Title: PE O-36:6

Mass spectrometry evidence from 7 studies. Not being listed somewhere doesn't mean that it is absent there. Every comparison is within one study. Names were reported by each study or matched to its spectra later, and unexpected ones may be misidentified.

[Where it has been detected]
blood plasma (Homo sapiens)  1 study
hepatocytes (Homo sapiens)  1 study
brain organoids (Homo sapiens)  1 study
A375 cells (Homo sapiens)  1 study
blood serum (Homo sapiens)  1 study
epididymal adipose tissue (Mus musculus)  1 study
cerebral cortex (Mus musculus)  1 study
liver (Mus musculus)  1 study
skeletal muscle (Mus musculus)  1 study

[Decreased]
aged (112 weeks) vs young (8 weeks) [femoral muscle of male C57BL/6J mice]: 2.2-fold (n=5)